# Escherichia coli fmt – Methionyl-tRNA formyltransferase [P23882]

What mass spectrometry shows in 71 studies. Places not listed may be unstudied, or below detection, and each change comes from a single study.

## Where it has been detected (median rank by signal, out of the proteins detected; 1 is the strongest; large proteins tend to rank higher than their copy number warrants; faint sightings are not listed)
- cultured cells (Escherichia coli with Escherichia virus T7): rank 430 of 2700 (1 study)
- cultured cells (Escherichia coli with Escherichia phage hildybeyeler): rank 680 of 2400 (1 study)
- adhered cells: rank 470 of 1000 (1 study)
- cultured cells: rank 640 of 1700 (61 studies, middle half 480 to 740)
- biofilm: rank 720 of 2100 (2 studies, 590 to 850)
- cultured cells (Escherichia coli with Piromyces finnis): rank 690 of 1600 (1 study)
- cultured cells (Escherichia coli with Eggerthella lenta): rank 660 of 1300 (1 study)
- biofilm (Proteus mirabilis with Escherichia coli): rank 1600 of 5300 (1 study)
- biofilm (Proteus mirabilis with Escherichia coli with Enterococcus faecalis): rank 1800 of 5700 (1 study)

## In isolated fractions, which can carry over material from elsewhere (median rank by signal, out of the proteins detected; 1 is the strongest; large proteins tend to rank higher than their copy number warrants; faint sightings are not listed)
- cultured cells, soluble fraction: rank 440 of 2100 (1 study)

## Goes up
- OOPS interphase (protein-RNA adducts) from UV-cross-linked Escherichia coli K-12 DH5α cells grown in M9LB medium | early stationary phase vs exponential phase | 1.3x (n=3)
- human SNU-C5 colorectal cancer cells | EPEC-0 infection (2 h) vs uninfected | 4.6x (n=2)
- human SNU-C5 colorectal cancer cells | EPEC-1 infection (2 h) vs uninfected | 20x (n=2)
- human SNU-C5 colorectal cancer cells | EPEC-2 infection (2 h) vs uninfected | 16x (n=2)
- human SNU-C5 colorectal cancer cells | EPEC-1 TirAA infection (2 h) vs uninfected | 25x (n=2)

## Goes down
- Escherichia coli W3110 Δrha cells carrying a rhamnose-inducible expression vector, grown in LB | periplasmic hGH production (Hbp signal peptide) vs empty vector | 1.7x (n=3)
- Escherichia coli W3110 Δrha cells carrying a rhamnose-inducible expression vector, grown in LB | periplasmic hGH production (OmpA signal peptide) vs empty vector | 1.8x (n=3)
- Escherichia coli K-12 MG1655 cells grown in Gutnick minimal medium and nitrogen-starved for 24 h | sdsR deletion vs wild type | 1.5x (n=3)
- engineered formatotrophic Escherichia coli K4 strains carrying the mevalonate pathway plasmid | evolved K4Me2 vs K4e parental strain, during mevalonate production | 5.7x (n=4)

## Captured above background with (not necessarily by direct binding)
- streptavidin pull-downs from wild-type Escherichia coli cell lysate | Ap3A photoaffinity probe with UV vs beads only | quantified only in Ap3A probe (n=3)
- streptavidin pull-downs from wild-type Escherichia coli cell lysate | Ap3A photoaffinity probe vs control compound con-1 | quantified only in Ap3A probe (n=3)

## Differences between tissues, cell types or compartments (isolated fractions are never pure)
- Escherichia coli K-12 MG1655 cells grown in LB to early stationary phase | Tris/Triton X-100-soluble fraction vs Tris-soluble fraction | quantified only in Tris-soluble (n=3)